**ACTR3 Actin-related protein 3, Homo sapiens (entries 1 to 275 of 1378)**

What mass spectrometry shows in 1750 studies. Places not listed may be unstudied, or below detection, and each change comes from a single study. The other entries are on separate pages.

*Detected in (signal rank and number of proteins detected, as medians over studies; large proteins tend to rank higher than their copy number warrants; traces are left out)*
- pancreatic stroma  no. 13 of 2000 (1 study)
- circulating osteoprogenitor cells  no. 22 of 2900 (1 study)
- mature monocyte-derived dendritic cells (Homo sapiens with human herpesvirus 1)  no. 30 of 3800 (1 study)
- memory T cells  no. 37 of 5500 (1 study)
- bone marrow mesenchymal progenitor cells  no. 30 of 3500 (1 study)
- naive T cells  no. 47 of 5400 (1 study)
- monocyte-derived mature dendritic cells (Homo sapiens with Human alphaherpesvirus 1)  no. 41 of 3900 (1 study)
- monocyte-derived mature dendritic cells (Homo sapiens with Human alphaherpesvirus 2)  no. 47 of 3900 (1 study)
- lung microvascular endothelial cells  no. 52 of 4600 (1 study)
- mature monocyte-derived dendritic cells (Homo sapiens with human herpesvirus 2)  no. 49 of 3800 (1 study)
- BT40 cells  no. 59 of 4600 (1 study)
- organotypic epidermis  no. 74 of 6700 (1 study)
- monocyte-derived mature dendritic cells  no. 57 of 3900 (1 study)
- THP-1 cells (Homo sapiens with Mycobacterium marinum)  no. 52 of 3100 (1 study)
- chronic lymphocytic leukemia cells  no. 59 of 3800 (3 studies, 54 to 130)
- mature monocyte-derived dendritic cells  no. 59 of 3800 (1 study)
- microglia  no. 82 of 7200 (1 study)
- CD3+ T cells  no. 59 of 3100 (1 study)
- peripheral blood mononuclear cells  no. 85 of 5900 (5 studies, 50 to 220)
- olfactory neuroepithelial cells  no. 62 of 2900 (1 study)
- conventional CD4+ T cells  no. 64 of 3000 (1 study)
- CD4+CCR6+ T cells  no. 86 of 5000 (1 study)
- CD4+ CAR-T cells  no. 89 of 5100 (1 study)
- induced regulatory T cells  no. 74 of 3500 (1 study)
- macrophages  no. 76 of 3600 (2 studies, 63 to 90)
- iPSC-derived microglia  no. 90 of 4800 (4 studies, 38 to 130)
- low-density neutrophils  no. 76 of 3200 (1 study)
- kidney tubular epithelial cells  no. 130 of 9200 (1 study)
- K029A cells  no. 110 of 6600 (1 study)
- monocyte-derived macrophages  no. 79 of 3400 (11 studies, middle half 68 to 170)
- blood neutrophils  no. 80 of 3500 (10 studies, middle half 74 to 100)
- THP-1 macrophages  no. 96 of 4800 (11 studies, middle half 70 to 170)
- peripheral blood leukemia cells  no. 110 of 5600 (3 studies, 110 to 140)
- regulatory T cells  no. 79 of 3100 (1 study)
- activated CD4+ T cells  no. 86 of 3400 (1 study)
- Mono-Mac-6 cells  no. 110 of 6000 (1 study)
- umbilical cord blood  no. 69 of 2200 (1 study)
- iPSC-derived macrophages  no. 100 of 4500 (4 studies, 69 to 110)
- HCCLM3 cells  no. 110 of 5800 (1 study)
- liver metastasis  no. 130 of 7000 (1 study)
- thymus  no. 85 of 3100 (1 study)
- monocytes (Homo sapiens with Zika virus)  no. 82 of 2800 (1 study)
- platelets  no. 88 of 3100 (7 studies, 72 to 290)
- intervertebral disc (Homo sapiens with Mycobacterium tuberculosis)  no. 59 of 1400 (1 study)
- adipose-derived stem cells  no. 89 of 3100 (1 study)
- neutrophils  no. 87 of 2900 (5 studies, 56 to 720)
- naive B cells  no. 94 of 3300 (2 studies, 83 to 100)
- HEK293T cells (Homo sapiens with Severe acute respiratory syndrome coronavirus 2)  no. 120 of 5200 (1 study)
- monocytes  no. 95 of 2900 (4 studies, 78 to 120)
- CD8+ T cells  no. 86 of 2400 (4 studies, 77 to 120)
- SKM-1 cells  no. 140 of 6000 (1 study)
- BJ-5ta cells  no. 140 of 6400 (1 study)
- blood platelets  no. 92 of 2600 (4 studies, 52 to 150)
- JJN-3 cells  no. 170 of 8400 (1 study)
- lung endothelial cells  no. 170 of 8500 (1 study)
- blood outgrowth endothelial cells  no. 170 of 8300 (1 study)
- T cells  no. 120 of 3700 (7 studies, 37 to 460)
- dental pulp stem cells  no. 130 of 4400 (1 study)
- cardiac endothelial cells  no. 180 of 8400 (1 study)
- leukemic stem/progenitor cells  no. 170 of 7800 (1 study)
- SD-1 cells  no. 150 of 5700 (1 study)
- lentoid bodies  no. 190 of 8700 (1 study)
- pancreatic tumor  no. 180 of 8200 (2 studies, 170 to 200)
- kidney endothelial cells  no. 190 of 8500 (1 study)
- liver endothelial cells  no. 190 of 8400 (1 study)
- SIG-M5 cells  no. 160 of 5800 (1 study)
- RC-K8 cells  no. 180 of 7800 (1 study)
- OCI-AML5 cells  no. 160 of 5900 (1 study)
- white blood cells  no. 95 of 2100 (2 studies, 93 to 97)
- AML blasts  no. 160 of 5800 (2 studies, 100 to 220)
- brain endothelial cells  no. 190 of 8500 (1 study)
- peripheral blood AML blasts  no. 160 of 5500 (1 study)
- THP-1 cells (Homo sapiens with Semliki Forest virus)  no. 150 of 4900 (1 study)
- hippocampal graft (Homo sapiens with Mus musculus)  no. 180 of 7600 (1 study)
- mesangial cells  no. 180 of 6800 (1 study)
- Merkel cell carcinoma xenograft tumor (Homo sapiens with Mus musculus)  no. 220 of 11000 (1 study)
- HL-60 cells  no. 140 of 4600 (6 studies, 94 to 210)
- THP-1 macrophages (Homo sapiens with Vaccinia virus)  no. 180 of 7200 (1 study)
- meibomian gland carcinoma cells  no. 130 of 3800 (1 study)
- LS1034 cells  no. 190 of 7900 (1 study)
- MM6 cells  no. 170 of 5900 (1 study)
- skeletal muscle myotubes  no. 130 of 3400 (2 studies, 59 to 200)
- PL-21 cells  no. 170 of 5700 (1 study)
- DKFZ-BT40 cells  no. 170 of 5600 (1 study)
- peripheral blood leukocytes  no. 140 of 4100 (1 study)
- dermal lymphatic endothelial cells  no. 160 of 4600 (1 study)
- NB4 cells  no. 160 of 4900 (2 studies, 97 to 220)
- bone marrow stromal stem cells  no. 140 of 3700 (1 study)
- mobilized peripheral blood CD34+ cells  no. 210 of 8300 (1 study)
- endometrium  no. 140 of 4000 (1 study)
- CD34+ hematopoietic stem/progenitor cells  no. 190 of 7000 (1 study)
- HUVEC-CS cells  no. 180 of 5900 (1 study)
- MRC-5 cells (Homo sapiens with Simian adenovirus Y25 with Severe acute respiratory syndrome coronavirus 2)  no. 180 of 5900 (1 study)
- WI-38 cells  no. 120 of 2500 (1 study)
- cholangiocytes  no. 200 of 7500 (1 study)
- bronchial epithelial cells (Homo sapiens with Severe acute respiratory syndrome coronavirus 2)  no. 170 of 5400 (1 study)
- bronchial epithelial cells (Homo sapiens with Severe acute respiratory syndrome-related coronavirus)  no. 170 of 5400 (1 study)
- hepatic stellate cells  no. 190 of 6400 (1 study)
- placenta barrier model  no. 200 of 7000 (1 study)
- LS180 cells  no. 250 of 11000 (1 study)
- CD8+ CAR-T cells  no. 190 of 6400 (1 study)
- Tig120 fibroblasts  no. 140 of 3500 (1 study)
- THP-1 cells  no. 160 of 4400 (18 studies, middle half 87 to 220)
- Burkitt lymphoma tumor  no. 170 of 4900 (1 study)
- CD34+ bone marrow cells  no. 150 of 4100 (1 study)
- fibroblasts (Homo sapiens with Murine respirovirus)  no. 210 of 7300 (1 study)
- intermediate monocytes  no. 160 of 4100 (1 study)
- EOL-1 cells  no. 190 of 5900 (1 study)
- Huh7 cells (Homo sapiens with Zika virus)  no. 100 of 1800 (1 study)
- coronary artery smooth muscle cells  no. 150 of 3600 (2 studies)
- hTERT-BJ-5ta fibroblasts  no. 120 of 2300 (1 study)
- PLB-985 cells  no. 190 of 5900 (1 study)
- 1321N1 cells  no. 260 of 11000 (1 study)
- ML-2 cells  no. 190 of 5800 (1 study)
- brain microvascular endothelial cells  no. 180 of 4900 (5 studies, 160 to 190)
- OCI-Ly1 cells  no. 230 of 7900 (1 study)
- aortic endothelial cells  no. 200 of 6100 (2 studies)
- Hs68 cells  no. 87 of 1200 (1 study)
- ovarian tumor  no. 220 of 7300 (3 studies, 210 to 370)
- TEX cells  no. 210 of 6800 (1 study)
- MM.1S cells  no. 200 of 5600 (8 studies, middle half 190 to 210)
- leukocytes  no. 79 of 880 (1 study)
- bone marrow mesenchymal stromal cells  no. 190 of 4800 (2 studies, 130 to 240)
- choroid plexus organoids  no. 220 of 6300 (1 study)
- MV4-11 cells  no. 220 of 6300 (6 studies, 140 to 540)
- KG-1 cells  no. 220 of 6000 (1 study)
- skin mast cells  no. 150 of 2900 (1 study)
- MFM223 and MDA-MB-231 cells  no. 230 of 6900 (1 study)
- NCI-H2030 cells  no. 210 of 5600 (2 studies, 120 to 300)
- CD4+ T cells  no. 150 of 2700 (5 studies, 88 to 940)
- RS4;11 cells  no. 220 of 5800 (1 study)
- thrombus  no. 120 of 1800 (2 studies, 73 to 160)
- lung tumor  no. 200 of 4700 (5 studies, 91 to 370)
- liver sinusoidal endothelial cells  no. 240 of 6800 (1 study)
- MOLM-13 cells  no. 200 of 4800 (4 studies, 84 to 460)
- MUTZ-3 cells  no. 190 of 4200 (1 study)
- adipose tissue mast cells  no. 160 of 3000 (1 study)
- intestinal organoid monolayers (Homo sapiens with microbial community)  no. 230 of 6300 (1 study)
- OCI cells  no. 160 of 2900 (1 study)
- U1 cells (Homo sapiens with Human immunodeficiency virus 1)  no. 240 of 6400 (1 study)
- HLE-B3 cells  no. 200 of 4600 (1 study)
- gingival fibroblasts (Homo sapiens with Human alphaherpesvirus 1)  no. 210 of 5200 (1 study)
- AsPC-1 cells  no. 190 of 4000 (3 studies, 120 to 220)
- HFF-1 cells (Homo sapiens with Monkeypox virus)  no. 160 of 3000 (1 study)
- skin organoid epidermis  no. 250 of 7100 (1 study)
- synovial fibroblasts  no. 140 of 2200 (3 studies, 90 to 790)
- cancer-associated fibroblasts  no. 250 of 6700 (2 studies, 190 to 300)
- iPSC-derived myoblasts  no. 230 of 5700 (1 study)
- KG-1a cells  no. 230 of 6000 (1 study)
- colon mucosa  no. 190 of 3700 (4 studies, 87 to 210)
- intrahepatic cholangiocarcinoma cell lines  no. 160 of 2700 (1 study)
- MRC-5 cells  no. 180 of 3500 (3 studies, 130 to 390)
- OCI-AML2 cells  no. 220 of 5200 (2 studies, 170 to 280)
- jejunal mucosa  no. 250 of 6400 (1 study)
- 3D bone model  no. 180 of 3300 (1 study)
- skin fibroblasts  no. 200 of 4100 (9 studies, middle half 140 to 420)
- endothelial colony forming cells  no. 280 of 8300 (1 study)
- cerebral thrombus  no. 72 of 530 (1 study)
- colorectal tumor  no. 200 of 4000 (5 studies, 110 to 400)
- RCC4 cells  no. 250 of 6300 (1 study)
- A549-hACE2 cells (Homo sapiens with Severe acute respiratory syndrome coronavirus 2)  no. 260 of 6700 (1 study)
- GAMG cells  no. 270 of 7000 (2 studies, 230 to 300)
- osteoblasts  no. 270 of 7100 (1 study)
- metastatic pancreatic ductal adenocarcinoma tumor  no. 270 of 7000 (1 study)
- SaOS-2 cells  no. 240 of 5400 (2 studies, 220 to 250)
- A549-hACE2 cells  no. 260 of 6700 (1 study)
- OCI-AML3 cells  no. 210 of 4300 (3 studies, 160 to 340)
- WM239A cells  no. 280 of 7200 (1 study)
- lung adenocarcinoma cells  no. 250 of 5600 (3 studies, 110 to 280)
- Panc 10.05 cells  no. 240 of 5500 (1 study)
- pelvis  no. 240 of 5400 (1 study)
- vertebra  no. 250 of 5700 (1 study)
- urinary bladder  no. 190 of 3100 (2 studies, 150 to 220)
- AC16 cells (Homo sapiens with Severe acute respiratory syndrome coronavirus 2)  no. 220 of 4400 (1 study)
- NCH82 cells  no. 170 of 2600 (1 study)
- retinal pigment epithelium  no. 290 of 7100 (1 study)
- jejunal enteroids  no. 280 of 6700 (1 study)
- skin-derived mast cells  no. 220 of 4100 (1 study)
- bronchial epithelial cells  no. 210 of 3600 (2 studies, 160 to 260)
- SNU-423 cells  no. 280 of 6600 (1 study)
- bone marrow leukemic blasts  no. 160 of 2200 (1 study)
- bone marrow  no. 210 of 3800 (2 studies, 190 to 240)
- cardiac fibroblasts  no. 200 of 3200 (2 studies, 160 to 240)
- ARPE-19 cells  no. 280 of 6600 (2 studies, 210 to 360)
- SCC61 cells  no. 200 of 3300 (1 study)
- HEL92.1.7 cells  no. 270 of 5800 (1 study)
- SK-MEL-239 cells  no. 240 of 4700 (1 study)
- epidermis of skin equivalent  no. 210 of 3700 (1 study)
- NCI-H1650 cells  no. 200 of 3300 (1 study)
- N/TERT keratinocytes  no. 240 of 4700 (1 study)
- gastric tumor tissue immune cells  no. 140 of 1600 (1 study)
- MEG-01 cells  no. 300 of 7300 (2 studies, 220 to 390)
- HUVEC  no. 280 of 6000 (7 studies, 190 to 410)
- myoblasts (Homo sapiens with Zika virus)  no. 200 of 3300 (1 study)
- jejunal enterocytes  no. 280 of 6200 (1 study)
- bone marrow stromal cells  no. 190 of 2800 (2 studies, 140 to 240)
- astrocytes  no. 230 of 4000 (3 studies, 220 to 410)
- fibroblasts  no. 270 of 5700 (6 studies, 180 to 420)
- SK-N-SH cells (Homo sapiens with Severe acute respiratory syndrome coronavirus 2)  no. 250 of 4600 (1 study)
- Huh7 cells (Homo sapiens with Dengue virus)  no. 160 of 1800 (1 study)
- dermal fibroblasts  no. 270 of 5300 (10 studies, middle half 220 to 320)
- infrarenal aorta  no. 180 of 2300 (1 study)
- SCaBER cells  no. 270 of 5400 (1 study)
- foreskin fibroblasts  no. 200 of 3000 (3 studies, 170 to 260)
- esophagus  no. 190 of 2800 (6 studies, 56 to 820)
- ileum  no. 220 of 3500 (1 study)
- Huh7 cells (Homo sapiens with Poliovirus)  no. 160 of 1800 (1 study)
- mesenchymal stem cells  no. 250 of 4800 (4 studies, 140 to 320)
- uterine fluid  no. 180 of 2400 (1 study)
- brown adipocytes  no. 200 of 3100 (1 study)
- cartilage chondrocytes  no. 210 of 3100 (1 study)
- Hs 578T cells  no. 280 of 5600 (2 studies, 220 to 340)
- RT-112 cells  no. 190 of 2600 (2 studies)
- MNT-1 cells  no. 280 of 5800 (2 studies, 150 to 420)
- 1BR3-hTERT cells  no. 320 of 7400 (1 study)
- hTERT RPE-1 cells  no. 320 of 7100 (3 studies, 110 to 350)
- HFFF2 cells  no. 310 of 6700 (1 study)
- RPE1 cells  no. 200 of 3000 (6 studies, 95 to 450)
- stratum corneum  no. 220 of 3500 (1 study)
- 143B cells  no. 260 of 4500 (1 study)
- lymphoblastoid cells  no. 230 of 3600 (2 studies, 160 to 300)
- keratinocytes  no. 240 of 4100 (6 studies, 180 to 430)
- BxPC-3 cells  no. 220 of 3300 (3 studies, 220 to 270)
- metastatic tumor  no. 180 of 2100 (1 study)
- myoblasts  no. 200 of 2700 (2 studies, 180 to 220)
- B cells  no. 210 of 2900 (3 studies, 94 to 240)
- lung  no. 220 of 3200 (10 studies, middle half 150 to 270)
- OPM-2 cells  no. 350 of 8100 (1 study)
- BT-20 cells  no. 300 of 6000 (2 studies, 240 to 370)
- dermal microvascular endothelial cells  no. 320 of 6700 (2 studies, 310 to 330)
- cultured cancer cells  no. 360 of 8300 (1 study)
- JeKo-1 cells  no. 300 of 5500 (1 study)
- tumor interstitial fluid  no. 150 of 1400 (2 studies, 110 to 180)
- OECM-1 cells  no. 320 of 6700 (1 study)
- induced neurons  no. 310 of 5900 (5 studies, 140 to 530)
- LP-1 cells  no. 360 of 8100 (1 study)
- tumor pericytes  no. 300 of 5600 (1 study)
- kidney tubulointerstitium  no. 330 of 6800 (1 study)
- HMy2.C1R cells  no. 350 of 7700 (1 study)
- pleura  no. 300 of 5500 (1 study)
- pancreatic duct-like organoids  no. 290 of 5200 (2 studies, 260 to 320)
- Ramos cells  no. 270 of 4500 (5 studies, 230 to 310)
- HPNE cells  no. 280 of 4900 (1 study)
- umbilical vein endothelial cells  no. 260 of 4100 (6 studies, 170 to 370)
- SK-MEL-2 cells  no. 330 of 6600 (1 study)
- A549 cells (Homo sapiens with Influenza B virus)  no. 300 of 5300 (1 study)
- OE33 cells  no. 280 of 4600 (2 studies, 230 to 320)
- SCC13 cells  no. 270 of 4400 (1 study)
- ME-1 cells  no. 310 of 5800 (1 study)
- cerebral organoids  no. 320 of 6100 (7 studies, 200 to 650)
- colon  no. 270 of 4300 (9 studies, middle half 210 to 360)
- podocytes  no. 210 of 2700 (2 studies, 200 to 230)
- intestinal epithelial cell monolayers  no. 310 of 5500 (1 study)
- medulloblastoma  no. 360 of 7700 (2 studies, 320 to 400)
- synovial membrane  no. 350 of 7000 (1 study)
- epithelium overlying fibroblastic foci  no. 210 of 2500 (1 study)
- premotor cortex  no. 250 of 3700 (1 study)
- SW1990 cells  no. 350 of 7000 (1 study)
- tonsil  no. 250 of 3600 (2 studies, 190 to 320)
- luminal progenitor cells  no. 320 of 5800 (1 study)
- HMEC-1 cells  no. 240 of 3300 (1 study)
- telencephalic organoids  no. 320 of 5900 (1 study)
- HFF-1 cells  no. 290 of 4700 (4 studies, 160 to 340)
- HPAC cells  no. 280 of 4300 (2 studies, 210 to 340)
- H4 cells  no. 300 of 5100 (1 study)
- T24 cells  no. 280 of 4400 (4 studies, 250 to 630)
- HFF-1 cells (Homo sapiens with Human betaherpesvirus 5)  no. 300 of 5100 (1 study)
- U937 cells  no. 310 of 5400 (6 studies, 260 to 490)
- UPMM2 cells  no. 230 of 3000 (1 study)
- head and neck squamous cell carcinoma tumor  no. 410 of 9200 (1 study)
- gingival crevicular fluid (Homo sapiens with microbial community)  no. 210 of 2500 (1 study)
- iPSC-derived retinal pigment epithelium  no. 370 of 7600 (1 study)
- KGN cells  no. 280 of 4100 (3 studies, 180 to 310)
- A431/CCKBR cells  no. 260 of 3500 (1 study)
- UPMM3 cells  no. 250 of 3200 (1 study)